# Ketogenic diet with added medium-chain triglycerides versus control diet: acylcarnitines in A375 melanoma xenografts in mice

Mice with A375 human melanoma xenografts received either a control diet or a high-fat, low-carbohydrate ketogenic diet. The ketogenic diet was based on long-chain triglycerides and supplemented with medium-chain triglycerides of octanoic (C8) and decanoic (C10) acid. Medium-chain fats are readily converted to ketone bodies. Tumors were analysed with a targeted assay for carnitine and acylcarnitines.

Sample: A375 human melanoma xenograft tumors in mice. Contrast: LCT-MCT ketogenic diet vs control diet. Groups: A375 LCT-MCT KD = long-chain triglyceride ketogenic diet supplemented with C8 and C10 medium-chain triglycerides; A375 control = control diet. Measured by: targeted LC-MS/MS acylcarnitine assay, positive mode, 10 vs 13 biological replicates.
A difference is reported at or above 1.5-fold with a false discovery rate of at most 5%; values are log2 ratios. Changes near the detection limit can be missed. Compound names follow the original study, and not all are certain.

Of 28 compounds compared, 2 were higher and none lower in “A375 LCT-MCT KD” than in “A375 control”.

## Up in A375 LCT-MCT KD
CAR 4:0;OH: +1.1, 9/10 agree, q=0.03; CAR DC5:0;3Me: +0.7, 9/10 agree, q=0.02.

Hydroxybutyrylcarnitine (CAR 4:0;OH), derived from the ketone body 3-hydroxybutyrate, shows the largest increase. 3-Methylglutarylcarnitine (CAR DC5:0;3Me) is also modestly higher. Tumor tissue contains host stroma and blood as well as human melanoma cells.